== Oryza sativa Cysteine proteinase inhibitor 12 (Os01g0270100) ==

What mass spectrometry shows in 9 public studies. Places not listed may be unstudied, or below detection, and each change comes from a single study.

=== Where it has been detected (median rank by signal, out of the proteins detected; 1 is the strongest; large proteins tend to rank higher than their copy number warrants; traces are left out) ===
• cultured cells	rank 560 of 1900 (1 study)
• seedling	rank 1100 of 4200 (1 study)
• leaf	rank 1200 of 4500 (6 studies, 400 to 5700)
• leaf (Oryza sativa with Magnaporthe oryzae)	rank 1500 of 2300 (1 study)

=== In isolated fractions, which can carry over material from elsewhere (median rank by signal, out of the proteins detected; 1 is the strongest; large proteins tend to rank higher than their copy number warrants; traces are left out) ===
• mature grain, starch granules	rank 260 of 1200 (1 study)